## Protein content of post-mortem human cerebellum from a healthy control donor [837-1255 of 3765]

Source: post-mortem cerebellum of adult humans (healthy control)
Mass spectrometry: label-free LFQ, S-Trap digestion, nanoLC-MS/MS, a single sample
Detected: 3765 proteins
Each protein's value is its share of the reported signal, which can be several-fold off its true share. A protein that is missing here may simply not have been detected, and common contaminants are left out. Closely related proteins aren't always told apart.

837. NARS1 – Asparagine--tRNA ligase, cytoplasmic | 0.019%
838. SLC12A2 – Solute carrier family 12 member 2 | 0.019%
839. FHL1 – Four and a half LIM domains protein 1 | 0.019%
840. NDUFB1 – NADH dehydrogenase [ubiquinone] 1 beta subcomplex subunit 1 | 0.019%
841. DHX15 – ATP-dependent RNA helicase DHX15 | 0.019%
842. PGRMC1 – Membrane-associated progesterone receptor component 1 | 0.018%
843. HSPA2 – Heat shock-related 70 kDa protein 2 | 0.018%
844. NDUFA2 – NADH dehydrogenase [ubiquinone] 1 alpha subcomplex subunit 2 | 0.018%
845. PPM1A – Protein phosphatase 1A | 0.018%
846. SNRNP200 – U5 small nuclear ribonucleoprotein 200 kDa helicase | 0.018%
847. RAP1B/RAP1BL – Ras-related protein Rap-1b | 0.018%
848. ARF6 – ADP-ribosylation factor 6 | 0.018%
849. SF3B1 – Splicing factor 3B subunit 1 | 0.018%
850. GNL1 – Guanine nucleotide-binding protein-like 1 | 0.018%
851. DDT/DDTL – D-dopachrome decarboxylase | 0.018%
852. FLOT2 – Flotillin-2 | 0.018%
853. DLG2 – Disks large homolog 2 | 0.018%
854. GNG7 – Guanine nucleotide-binding protein G(I)/G(S)/G(O) subunit gamma-7 | 0.018%
855. ARRB1 – Beta-arrestin-1 | 0.018%
856. CTTN – Src substrate cortactin | 0.018%
857. CUL5 – Cullin-5 | 0.018%
858. SRSF7 – Serine/arginine-rich splicing factor 7 | 0.018%
859. FN3K – Fructosamine-3-kinase | 0.018%
860. CTNNA2 – Catenin alpha-2 | 0.018%
861. SRP14 – Signal recognition particle 14 kDa protein | 0.018%
862. ENPP6 – Glycerophosphocholine cholinephosphodiesterase ENPP6 | 0.018%
863. RAB2A – Ras-related protein Rab-2A | 0.018%
864. AKR1A1 – Aldo-keto reductase family 1 member A1 | 0.018%
865. RALY – RNA-binding protein Raly | 0.018%
866. NDUFA5 – NADH dehydrogenase [ubiquinone] 1 alpha subcomplex subunit 5 | 0.018%
867. CHL1 – Neural cell adhesion molecule L1-like protein | 0.018%
868. CRYZ – Quinone oxidoreductase | 0.018%
869. RHOA – Transforming protein RhoA | 0.018%
870. HSD17B10 – 3-hydroxyacyl-CoA dehydrogenase type-2 | 0.018%
871. HNRNPH1 – Heterogeneous nuclear ribonucleoprotein H | 0.018%
872. ARPC4 – Actin-related protein 2/3 complex subunit 4 | 0.018%
873. IARS1 – Isoleucine--tRNA ligase, cytoplasmic | 0.018%
874. S100A13 – Protein S100-A13 | 0.018%
875. PDIA4 – Protein disulfide-isomerase A4 | 0.017%
876. RAP1A – Ras-related protein Rap-1A | 0.017%
877. CAPNS1 – Calpain small subunit 1 | 0.017%
878. PPM1H – Protein phosphatase 1H | 0.017%
879. SEPTIN2 – Septin-2 | 0.017%
880. G3BP2 – Ras GTPase-activating protein-binding protein 2 | 0.017%
881. TMEM163 – Transmembrane protein 163 | 0.017%
882. FAT2 – Protocadherin Fat 2 | 0.017%
883. RAD23B – UV excision repair protein RAD23 homolog B | 0.017%
884. NDUFB3 – NADH dehydrogenase [ubiquinone] 1 beta subcomplex subunit 3 | 0.017%
885. CLIP2 – CAP-Gly domain-containing linker protein 2 | 0.017%
886. TUBA8 – Tubulin alpha-8 chain | 0.017%
887. DEK – Protein DEK | 0.017%
888. PDIA6 – Protein disulfide-isomerase A6 | 0.017%
889. RPS18 – Small ribosomal subunit protein uS13 | 0.017%
890. SNRPD2 – Small nuclear ribonucleoprotein Sm D2 | 0.017%
891. KLC1 – Kinesin light chain 1 | 0.017%
892. AK3 – GTP:AMP phosphotransferase AK3, mitochondrial | 0.017%
893. BCLAF1 – Bcl-2-associated transcription factor 1 | 0.017%
894. AUH – Methylglutaconyl-CoA hydratase, mitochondrial | 0.017%
895. ATP1B3 – Sodium/potassium-transporting ATPase subunit beta-3 | 0.017%
896. CADM1 – Cell adhesion molecule 1 | 0.017%
897. CIRBP – Cold-inducible RNA-binding protein | 0.017%
898. HMGA1 – High mobility group protein HMG-I/HMG-Y | 0.017%
899. CAPZA1 – F-actin-capping protein subunit alpha-1 | 0.017%
900. TPT1 – Translationally-controlled tumor protein | 0.017%
901. HGS – Hepatocyte growth factor-regulated tyrosine kinase substrate | 0.017%
902. GNAZ – Guanine nucleotide-binding protein G(z) subunit alpha | 0.017%
903. SF3B2 – Splicing factor 3B subunit 2 | 0.016%
904. ATP5F1EP2/ATP5F1E – ATP synthase subunit epsilon-like protein, mitochondrial | 0.016%
905. NAXD – ATP-dependent (S)-NAD(P)H-hydrate dehydratase | 0.016%
906. NCEH1 – Neutral cholesterol ester hydrolase 1 | 0.016%
907. IMPA1 – Inositol monophosphatase 1 | 0.016%
908. ELOC – Elongin-C | 0.016%
909. CSNK2A1/CSNK2A3 – Casein kinase II subunit alpha | 0.016%
910. RPS7 – Small ribosomal subunit protein eS7 | 0.016%
911. OGT – UDP-N-acetylglucosamine--peptide N-acetylglucosaminyltransferase 110 kDa subunit | 0.016%
912. ATP8A1 – Phospholipid-transporting ATPase IA | 0.016%
913. TMEM35A – Novel acetylcholine receptor chaperone | 0.016%
914. PTMS – Parathymosin | 0.016%
915. PON2 – Serum paraoxonase/arylesterase 2 | 0.016%
916. CADM2 – Cell adhesion molecule 2 | 0.016%
917. SCN2A – Sodium channel protein type 2 subunit alpha | 0.016%
918. EPRS1 – Bifunctional glutamate/proline--tRNA ligase | 0.016%
919. KIF2A – Kinesin-like protein KIF2A | 0.016%
920. DPYSL4 – Dihydropyrimidinase-related protein 4 | 0.016%
921. CCDC90B – Coiled-coil domain-containing protein 90B, mitochondrial | 0.016%
922. SERPINB6 – Serpin B6 | 0.016%
923. CDS2 – Phosphatidate cytidylyltransferase 2 | 0.016%
924. GMPS – GMP synthase [glutamine-hydrolyzing] | 0.016%
925. PGM2 – Phosphopentomutase | 0.016%
926. BCAS1 – Breast carcinoma-amplified sequence 1 | 0.016%
927. ANXA7 – Annexin A7 | 0.016%
928. APPL1 – DCC-interacting protein 13-alpha | 0.016%
929. PTPN11 – Tyrosine-protein phosphatase non-receptor type 11 | 0.016%
930. NDUFB5 – NADH dehydrogenase [ubiquinone] 1 beta subcomplex subunit 5, mitochondrial | 0.016%
931. PSMA1 – Proteasome subunit alpha type-1 | 0.016%
932. BAIAP2 – BAR/IMD domain-containing adapter protein 2 | 0.016%
933. CPNE6 – Copine-6 | 0.016%
934. HEBP1 – Heme-binding protein 1 | 0.016%
935. ME2 – NAD-dependent malic enzyme, mitochondrial | 0.016%
936. GLRX – Glutaredoxin-1 | 0.016%
937. TIAM1 – Rho guanine nucleotide exchange factor TIAM1 | 0.015%
938. PLCB1 – 1-phosphatidylinositol 4,5-bisphosphate phosphodiesterase beta-1 | 0.015%
939. ACADM – Medium-chain specific acyl-CoA dehydrogenase, mitochondrial | 0.015%
940. EPB41 – Protein 4.1 | 0.015%
941. SPTA1 – Spectrin alpha chain, erythrocytic 1 | 0.015%
942. PRPF6 – Pre-mRNA-processing factor 6 | 0.015%
943. GAS7 – Growth arrest-specific protein 7 | 0.015%
944. HADH – Hydroxyacyl-coenzyme A dehydrogenase, mitochondrial | 0.015%
945. SKP1 – S-phase kinase-associated protein 1 | 0.015%
946. IGKC – Immunoglobulin kappa constant | 0.015%
947. PCCB – Propionyl-CoA carboxylase beta chain, mitochondrial | 0.015%
948. CHORDC1 – Cysteine and histidine-rich domain-containing protein 1 | 0.015%
949. EFTUD2 – 116 kDa U5 small nuclear ribonucleoprotein component | 0.015%
950. ECH1 – Delta(3,5)-Delta(2,4)-dienoyl-CoA isomerase, mitochondrial | 0.015%
951. RPL27 – Large ribosomal subunit protein eL27 | 0.015%
952. DBN1 – Drebrin | 0.015%
953. DYNC1LI1 – Cytoplasmic dynein 1 light intermediate chain 1 | 0.015%
954. NDRG4 – Protein NDRG4 | 0.015%
955. IQSEC1 – IQ motif and SEC7 domain-containing protein 1 | 0.015%
956. PSMB5 – Proteasome subunit beta type-5 | 0.015%
957. CNTNAP2 – Contactin-associated protein-like 2 | 0.015%
958. NDRG1 – Protein NDRG1 | 0.015%
959. RPS20 – Small ribosomal subunit protein uS10 | 0.015%
960. BLVRA – Biliverdin reductase A | 0.015%
961. CRKL – Crk-like protein | 0.015%
962. CYB5R1 – NADH-cytochrome b5 reductase 1 | 0.015%
963. VARS1 – Valine--tRNA ligase | 0.015%
964. CALD1 – Caldesmon | 0.015%
965. FKBP3 – Peptidyl-prolyl cis-trans isomerase FKBP3 | 0.015%
966. RUVBL2 – RuvB-like 2 | 0.015%
967. DUSP3 – Dual specificity protein phosphatase 3 | 0.015%
968. ACOT9 – Acyl-coenzyme A thioesterase 9, mitochondrial | 0.015%
969. VAT1 – Synaptic vesicle membrane protein VAT-1 homolog | 0.015%
970. UPF1 – Regulator of nonsense transcripts 1 | 0.015%
971. ACYP2 – Acylphosphatase-2 | 0.015%
972. PTK2B – Protein-tyrosine kinase 2-beta | 0.015%
973. NDUFA7 – NADH dehydrogenase [ubiquinone] 1 alpha subcomplex subunit 7 | 0.015%
974. CSDE1 – Cold shock domain-containing protein E1 | 0.015%
975. RPL35 – Large ribosomal subunit protein uL29 | 0.015%
976. PSMA3 – Proteasome subunit alpha type-3 | 0.015%
977. PSMC6 – 26S proteasome regulatory subunit 10B | 0.015%
978. FABP3 – Fatty acid-binding protein, heart | 0.015%
979. ATP6V1G2 – V-type proton ATPase subunit G 2 | 0.014%
980. GABARAPL2 – Gamma-aminobutyric acid receptor-associated protein-like 2 | 0.014%
981. G6PD – Glucose-6-phosphate 1-dehydrogenase | 0.014%
982. RTRAF – RNA transcription, translation and transport factor protein | 0.014%
983. RAB1A – Ras-related protein Rab-1A | 0.014%
984. PRELP – Prolargin | 0.014%
985. USP7 – Ubiquitin carboxyl-terminal hydrolase 7 | 0.014%
986. FMNL2 – Formin-like protein 2 | 0.014%
987. ITSN1 – Intersectin-1 | 0.014%
988. MYH11 – Myosin-11 | 0.014%
989. ELOB – Elongin-B | 0.014%
990. SMC3 – Structural maintenance of chromosomes protein 3 | 0.014%
991. KARS1 – Lysine--tRNA ligase | 0.014%
992. NOP58 – Nucleolar protein 58 | 0.014%
993. EIF3C/EIF3CL – Eukaryotic translation initiation factor 3 subunit C | 0.014%
994. RPS5 – Small ribosomal subunit protein uS7 | 0.014%
995. PSMC3 – 26S proteasome regulatory subunit 6A | 0.014%
996. SNRNP70 – U1 small nuclear ribonucleoprotein 70 kDa | 0.014%
997. CHGB – Secretogranin-1 | 0.014%
998. PSMA5 – Proteasome subunit alpha type-5 | 0.014%
999. A2M – Alpha-2-macroglobulin | 0.014%
1000. S100A6 – Protein S100-A6 | 0.014%
1001. H1-4 – Histone H1.4 | 0.014%
1002. BCAN – Brevican core protein | 0.014%
1003. PRKRA – Interferon-inducible double-stranded RNA-dependent protein kinase activator A | 0.014%
1004. ACOT13 – Acyl-coenzyme A thioesterase 13 | 0.014%
1005. OPALIN – Opalin | 0.014%
1006. BUB3 – Mitotic checkpoint protein BUB3 | 0.014%
1007. PNPO – Pyridoxine-5'-phosphate oxidase | 0.014%
1008. ASAH1 – Acid ceramidase | 0.014%
1009. TBC1D24 – TBC1 domain family member 24 | 0.014%
1010. KRAS – GTPase KRas | 0.014%
1011. GMFB – Glia maturation factor beta | 0.014%
1012. DNAJB2 – DnaJ homolog subfamily B member 2 | 0.014%
1013. SCAMP1 – Secretory carrier-associated membrane protein 1 | 0.014%
1014. CAMK2G – Calcium/calmodulin-dependent protein kinase type II subunit gamma | 0.014%
1015. RPL13A/RPL13AP3 – Large ribosomal subunit protein uL13 | 0.014%
1016. TTC7B – Tetratricopeptide repeat protein 7B | 0.014%
1017. NDUFV3 – NADH dehydrogenase [ubiquinone] flavoprotein 3, mitochondrial | 0.014%
1018. PHPT1 – 14 kDa phosphohistidine phosphatase | 0.014%
1019. HNRNPH2 – Heterogeneous nuclear ribonucleoprotein H2 | 0.014%
1020. COPS6 – COP9 signalosome complex subunit 6 | 0.014%
1021. DDAH2 – Putative hydrolase DDAH2 | 0.014%
1022. PAFAH1B2 – Platelet-activating factor acetylhydrolase IB subunit alpha2 | 0.014%
1023. MADD – MAP kinase-activating death domain protein | 0.014%
1024. NUCKS1 – Nuclear ubiquitous casein and cyclin-dependent kinase substrate 1 | 0.014%
1025. GPX1 – Glutathione peroxidase 1 | 0.014%
1026. ARF4 – ADP-ribosylation factor 4 | 0.014%
1027. PEPD – Xaa-Pro dipeptidase | 0.014%
1028. GABRA6 – Gamma-aminobutyric acid receptor subunit alpha-6 | 0.013%
1029. RAB5B – Ras-related protein Rab-5B | 0.013%
1030. ARPC3 – Actin-related protein 2/3 complex subunit 3 | 0.013%
1031. ACP1 – Low molecular weight phosphotyrosine protein phosphatase | 0.013%
1032. AP1B1 – AP-1 complex subunit beta-1 | 0.013%
1033. RPS13 – Small ribosomal subunit protein uS15 | 0.013%
1034. SRGAP2 – SLIT-ROBO Rho GTPase-activating protein 2 | 0.013%
1035. APEH – Acylamino-acid-releasing enzyme | 0.013%
1036. PSMD6 – 26S proteasome non-ATPase regulatory subunit 6 | 0.013%
1037. MAOA – Amine oxidase [flavin-containing] A | 0.013%
1038. AGK – Acylglycerol kinase, mitochondrial | 0.013%
1039. UBE2L3/UBE2L5 – Ubiquitin-conjugating enzyme E2 L3 | 0.013%
1040. RMDN3 – Regulator of microtubule dynamics protein 3 | 0.013%
1041. RIDA – 2-iminobutanoate/2-iminopropanoate deaminase | 0.013%
1042. RAB1B – Ras-related protein Rab-1B | 0.013%
1043. RAB21 – Ras-related protein Rab-21 | 0.013%
1044. COPA – Coatomer subunit alpha | 0.013%
1045. GNA13 – Guanine nucleotide-binding protein subunit alpha-13 | 0.013%
1046. SLC1A6 – Excitatory amino acid transporter 4 | 0.013%
1047. KIF5B – Kinesin-1 heavy chain | 0.013%
1048. CPE – Carboxypeptidase E | 0.013%
1049. ASRGL1 – Isoaspartyl peptidase/L-asparaginase | 0.013%
1050. CAPZA2 – F-actin-capping protein subunit alpha-2 | 0.013%
1051. PREPL – Prolyl endopeptidase-like | 0.013%
1052. TCEAL5 – Transcription elongation factor A protein-like 5 | 0.013%
1053. ECI1 – Enoyl-CoA delta isomerase 1, mitochondrial | 0.013%
1054. GPR158 – Metabotropic glycine receptor | 0.013%
1055. APOO – MICOS complex subunit MIC26 | 0.013%
1056. ANP32E – Acidic leucine-rich nuclear phosphoprotein 32 family member E | 0.013%
1057. PLS3 – Plastin-3 | 0.013%
1058. ACAD9 – Complex I assembly factor ACAD9, mitochondrial | 0.013%
1059. HMOX2 – Heme oxygenase 2 | 0.013%
1060. PSMD3 – 26S proteasome non-ATPase regulatory subunit 3 | 0.013%
1061. PCBP2 – Poly(rC)-binding protein 2 | 0.013%
1062. CAB39 – Calcium-binding protein 39 | 0.013%
1063. EPS15L1 – Epidermal growth factor receptor substrate 15-like 1 | 0.013%
1064. MAP6D1 – MAP6 domain-containing protein 1 | 0.013%
1065. SLIRP – SRA stem-loop-interacting RNA-binding protein, mitochondrial | 0.013%
1066. ATL1 – Atlastin-1 | 0.013%
1067. COL14A1 – Collagen alpha-1(XIV) chain | 0.013%
1068. CBLN3 – Cerebellin-3 | 0.013%
1069. RDX – Radixin | 0.013%
1070. RUVBL1 – RuvB-like 1 | 0.013%
1071. MBLAC2 – Acyl-coenzyme A thioesterase MBLAC2 | 0.013%
1072. CYRIB – CYFIP-related Rac1 interactor B | 0.013%
1073. LGALSL – Galectin-related protein | 0.013%
1074. NUTF2 – Nuclear transport factor 2 | 0.013%
1075. SF3B3 – Splicing factor 3B subunit 3 | 0.013%
1076. RPS19 – Small ribosomal subunit protein eS19 | 0.013%
1077. PLCD3 – 1-phosphatidylinositol 4,5-bisphosphate phosphodiesterase delta-3 | 0.013%
1078. RPSA – Small ribosomal subunit protein uS2 | 0.013%
1079. PSMB1 – Proteasome subunit beta type-1 | 0.013%
1080. ACADSB – Short/branched chain specific acyl-CoA dehydrogenase, mitochondrial | 0.013%
1081. SLC44A1 – Choline transporter-like protein 1 | 0.013%
1082. CSNK2B – Casein kinase II subunit beta | 0.013%
1083. GDAP1L1 – Ganglioside-induced differentiation-associated protein 1-like 1 | 0.013%
1084. TUBB3 – Tubulin beta-3 chain | 0.012%
1085. TBCD – Tubulin-specific chaperone D | 0.012%
1086. LHPP – Phospholysine phosphohistidine inorganic pyrophosphate phosphatase | 0.012%
1087. NEDD8 – Ubiquitin-like protein NEDD8 | 0.012%
1088. LGALS3 – Galectin-3 | 0.012%
1089. DIRAS2 – GTP-binding protein Di-Ras2 | 0.012%
1090. MAGOH/MAGOHB – Protein mago nashi homolog | 0.012%
1091. ATP6AP2 – Renin receptor | 0.012%
1092. MIF – Macrophage migration inhibitory factor | 0.012%
1093. PPP2CB/PPP2CA – Serine/threonine-protein phosphatase 2A catalytic subunit beta isoform | 0.012%
1094. GSTM2 – Glutathione S-transferase Mu 2 | 0.012%
1095. CASKIN1 – Caskin-1 | 0.012%
1096. STMN2 – Stathmin-2 | 0.012%
1097. STX12 – Syntaxin-12 | 0.012%
1098. TMEM11 – Transmembrane protein 11, mitochondrial | 0.012%
1099. LLGL1 – Lethal(2) giant larvae protein homolog 1 | 0.012%
1100. FAM162A – Protein FAM162A | 0.012%
1101. HMGN4 – High mobility group nucleosome-binding domain-containing protein 4 | 0.012%
1102. ERH – Enhancer of rudimentary homolog | 0.012%
1103. PTGES3 – Prostaglandin E synthase 3 | 0.012%
1104. BCKDHA – 2-oxoisovalerate dehydrogenase subunit alpha, mitochondrial | 0.012%
1105. MTSS2 – Protein MTSS 2 | 0.012%
1106. TRIM3 – Tripartite motif-containing protein 3 | 0.012%
1107. THUMPD1 – THUMP domain-containing protein 1 | 0.012%
1108. COL6A2 – Collagen alpha-2(VI) chain | 0.012%
1109. GSS – Glutathione synthetase | 0.012%
1110. NUDT21 – Cleavage and polyadenylation specificity factor subunit 5 | 0.012%
1111. PRPF19 – Pre-mRNA-processing factor 19 | 0.012%
1112. USO1 – General vesicular transport factor p115 | 0.012%
1113. MT-CO3 – Cytochrome c oxidase subunit 3 | 0.012%
1114. ATP6V1F – V-type proton ATPase subunit F | 0.012%
1115. MCCC2 – Methylcrotonoyl-CoA carboxylase beta chain, mitochondrial | 0.012%
1116. ALDH3A2 – Aldehyde dehydrogenase family 3 member A2 | 0.012%
1117. CMPK1 – UMP-CMP kinase | 0.012%
1118. MYH14 – Myosin-14 | 0.012%
1119. DSG2 – Desmoglein-2 | 0.012%
1120. NDUFB8 – NADH dehydrogenase [ubiquinone] 1 beta subcomplex subunit 8, mitochondrial | 0.012%
1121. KGD4 – Alpha-ketoglutarate dehydrogenase component 4 | 0.012%
1122. HYOU1 – Hypoxia up-regulated protein 1 | 0.012%
1123. RPL27A – Large ribosomal subunit protein uL15 | 0.012%
1124. TOMM40 – Mitochondrial import receptor subunit TOM40 homolog | 0.012%
1125. CYB5A – Cytochrome b5 | 0.012%
1126. MTPN – Myotrophin | 0.012%
1127. NCAN – Neurocan core protein | 0.012%
1128. SYNCRIP – Heterogeneous nuclear ribonucleoprotein Q | 0.012%
1129. UQCR10 – Cytochrome b-c1 complex subunit 9 | 0.012%
1130. GPHN – Gephyrin | 0.012%
1131. GPD1L – Glycerol-3-phosphate dehydrogenase 1-like protein | 0.012%
1132. RPL18 – Large ribosomal subunit protein eL18 | 0.012%
1133. FN3KRP – Ketosamine-3-kinase | 0.012%
1134. RPL11 – Large ribosomal subunit protein uL5 | 0.012%
1135. RPL3 – Large ribosomal subunit protein uL3 | 0.012%
1136. SUB1 – Activated RNA polymerase II transcriptional coactivator p15 | 0.011%
1137. RPL26/RPL26L1 – Large ribosomal subunit protein uL24 | 0.011%
1138. MPC2 – Mitochondrial pyruvate carrier 2 | 0.011%
1139. CLIC4 – Chloride intracellular channel protein 4 | 0.011%
1140. FLNB – Filamin-B | 0.011%
1141. SACM1L – Phosphatidylinositol-3-phosphatase SAC1 | 0.011%
1142. GPS1 – COP9 signalosome complex subunit 1 | 0.011%
1143. AAK1 – AP2-associated protein kinase 1 | 0.011%
1144. FKBP2 – Peptidyl-prolyl cis-trans isomerase FKBP2 | 0.011%
1145. QARS1 – Glutamine--tRNA ligase | 0.011%
1146. GNB5 – Guanine nucleotide-binding protein subunit beta-5 | 0.011%
1147. MMUT – Methylmalonyl-CoA mutase, mitochondrial | 0.011%
1148. RAB6A – Ras-related protein Rab-6A | 0.011%
1149. RPS14 – Small ribosomal subunit protein uS11 | 0.011%
1150. DIP2B – Disco-interacting protein 2 homolog B | 0.011%
1151. RPS15A – Small ribosomal subunit protein uS8 | 0.011%
1152. DNAJA1 – DnaJ homolog subfamily A member 1 | 0.011%
1153. PMP2 – Myelin P2 protein | 0.011%
1154. AP1M1 – AP-1 complex subunit mu-1 | 0.011%
1155. SNRPD3 – Small nuclear ribonucleoprotein Sm D3 | 0.011%
1156. STAT1 – Signal transducer and activator of transcription 1-alpha/beta | 0.011%
1157. TERF2IP – Telomeric repeat-binding factor 2-interacting protein 1 | 0.011%
1158. SH3GL3 – Endophilin-A3 | 0.011%
1159. CHCHD6 – MICOS complex subunit MIC25 | 0.011%
1160. ELAVL3 – ELAV-like protein 3 | 0.011%
1161. ALYREF – THO complex subunit 4 | 0.011%
1162. SF3A1 – Splicing factor 3A subunit 1 | 0.011%
1163. PPA2 – Inorganic pyrophosphatase 2, mitochondrial | 0.011%
1164. RAB35 – Ras-related protein Rab-35 | 0.011%
1165. YKT6 – Synaptobrevin homolog YKT6 | 0.011%
1166. ME3 – NADP-dependent malic enzyme, mitochondrial | 0.011%
1167. LGI1 – Leucine-rich glioma-inactivated protein 1 | 0.011%
1168. RPS12 – Small ribosomal subunit protein eS12 | 0.011%
1169. DYNC1I2 – Cytoplasmic dynein 1 intermediate chain 2 | 0.011%
1170. GCLC – Glutamate--cysteine ligase catalytic subunit | 0.011%
1171. PADI2 – Protein-arginine deiminase type-2 | 0.011%
1172. SSB – Lupus La protein | 0.011%
1173. COX7C – Cytochrome c oxidase subunit 7C, mitochondrial | 0.011%
1174. DNAJA2 – DnaJ homolog subfamily A member 2 | 0.011%
1175. EFHD2 – EF-hand domain-containing protein D2 | 0.011%
1176. CACNA2D2 – Voltage-dependent calcium channel subunit alpha-2/delta-2 | 0.011%
1177. TCEAL6 – Transcription elongation factor A protein-like 6 | 0.011%
1178. HNRNPUL1 – Heterogeneous nuclear ribonucleoprotein U-like protein 1 | 0.011%
1179. IGHA1 – Immunoglobulin heavy constant alpha 1 | 0.011%
1180. MGLL – Monoglyceride lipase | 0.011%
1181. SUGT1 – Protein SGT1 homolog | 0.011%
1182. CPLX1 – Complexin-1 | 0.011%
1183. SAFB – Scaffold attachment factor B1 | 0.011%
1184. EIF2S1 – Eukaryotic translation initiation factor 2 subunit 1 | 0.011%
1185. GTF2I – General transcription factor II-I | 0.011%
1186. MYO6 – Unconventional myosin-VI | 0.011%
1187. CHCHD3 – MICOS complex subunit MIC19 | 0.011%
1188. EMD – Emerin | 0.011%
1189. SART3 – Spliceosome associated factor 3, U4/U6 recycling protein | 0.011%
1190. EIF2S3/EIF2S3B – Eukaryotic translation initiation factor 2 subunit 3 | 0.011%
1191. SLC44A2 – Choline transporter-like protein 2 | 0.011%
1192. GABBR2 – Gamma-aminobutyric acid type B receptor subunit 2 | 0.011%
1193. PSMD1 – 26S proteasome non-ATPase regulatory subunit 1 | 0.01%
1194. PSMC5 – 26S proteasome regulatory subunit 8 | 0.01%
1195. SLC6A1 – Sodium- and chloride-dependent GABA transporter 1 | 0.01%
1196. XPO7 – Exportin-7 | 0.01%
1197. HSD17B12 – Very-long-chain 3-oxoacyl-CoA reductase | 0.01%
1198. PLCL2 – Inactive phospholipase C-like protein 2 | 0.01%
1199. DCLK1 – Serine/threonine-protein kinase DCLK1 | 0.01%
1200. SCAMP5 – Secretory carrier-associated membrane protein 5 | 0.01%
1201. HAPLN1 – Hyaluronan and proteoglycan link protein 1 | 0.01%
1202. MTX2 – Metaxin-2 | 0.01%
1203. CDC37 – Hsp90 co-chaperone Cdc37 | 0.01%
1204. CALU – Calumenin | 0.01%
1205. CRK – Adapter molecule crk | 0.01%
1206. ATP2A3 – Sarcoplasmic/endoplasmic reticulum calcium ATPase 3 | 0.01%
1207. FAHD1 – Oxaloacetate tautomerase FAHD1, mitochondrial | 0.01%
1208. RPL15 – Large ribosomal subunit protein eL15 | 0.01%
1209. PACS1 – Phosphofurin acidic cluster sorting protein 1 | 0.01%
1210. RAB18 – Ras-related protein Rab-18 | 0.01%
1211. RCN1 – Reticulocalbin-1 | 0.01%
1212. EIF4B – Eukaryotic translation initiation factor 4B | 0.01%
1213. NFIA – Nuclear factor 1 A-type | 0.01%
1214. EZR – Ezrin | 0.01%
1215. IST1 – IST1 homolog | 0.01%
1216. TARDBP – TAR DNA-binding protein 43 | 0.01%
1217. SERPINB1 – Leukocyte elastase inhibitor | 0.01%
1218. PGM2L1 – Glucose 1,6-bisphosphate synthase | 0.01%
1219. SF3A3 – Splicing factor 3A subunit 3 | 0.01%
1220. COASY – Bifunctional coenzyme A synthase | 0.01%
1221. CFL2 – Cofilin-2 | 0.01%
1222. RPN2 – Dolichyl-diphosphooligosaccharide--protein glycosyltransferase subunit 2 | 0.01%
1223. KLC2 – Kinesin light chain 2 | 0.01%
1224. PSMC2 – 26S proteasome regulatory subunit 7 | 0.01%
1225. IPO7 – Importin-7 | 0.01%
1226. KCNIP4 – Kv channel-interacting protein 4 | 0.01%
1227. MAP2K2 – Dual specificity mitogen-activated protein kinase kinase 2 | 0.01%
1228. GLIPR2 – Golgi-associated plant pathogenesis-related protein 1 | 0.01%
1229. SFXN5 – Sideroflexin-5 | 0.01%
1230. SPTBN4 – Spectrin beta chain, non-erythrocytic 4 | 0.0099%
1231. VPS26A – Vacuolar protein sorting-associated protein 26A | 0.0099%
1232. SAR1A – Small COPII coat GTPase SAR1A | 0.0099%
1233. TARS1 – Threonine--tRNA ligase 1, cytoplasmic | 0.0099%
1234. ERP44 – Endoplasmic reticulum resident protein 44 | 0.0099%
1235. SNRPD1 – Small nuclear ribonucleoprotein Sm D1 | 0.0099%
1236. HPCAL4 – Hippocalcin-like protein 4 | 0.0099%
1237. CAMKK2 – Calcium/calmodulin-dependent protein kinase kinase 2 | 0.0098%
1238. MFN2 – Mitofusin-2 | 0.0098%
1239. PALS2 – Protein PALS2 | 0.0098%
1240. BGN – Biglycan | 0.0098%
1241. FERMT2 – Fermitin family homolog 2 | 0.0098%
1242. VPS29 – Vacuolar protein sorting-associated protein 29 | 0.0098%
1243. RANBP2 – E3 SUMO-protein ligase RanBP2 | 0.0097%
1244. ERC1 – ELKS/Rab6-interacting/CAST family member 1 | 0.0097%
1245. TXNRD2 – Thioredoxin reductase 2, mitochondrial | 0.0097%
1246. RPL21 – Large ribosomal subunit protein eL21 | 0.0097%
1247. SGIP1 – SH3-containing GRB2-like protein 3-interacting protein 1 | 0.0097%
1248. RPS6KA1 – Ribosomal protein S6 kinase alpha-1 | 0.0097%
1249. SBDS – Ribosome maturation protein SBDS | 0.0097%
1250. SYN3 – Synapsin-3 | 0.0097%
1251. PDE1A – Dual specificity calcium/calmodulin-dependent 3',5'-cyclic nucleotide phosphodiesterase 1A | 0.0097%
1252. PCYT1A/PCYT1B – Choline-phosphate cytidylyltransferase A | 0.0096%
1253. SH3BGRL – Adapter SH3BGRL | 0.0096%
1254. HEBP2 – Heme-binding protein 2 | 0.0096%
1255. EEF1D – Elongation factor 1-delta | 0.0095%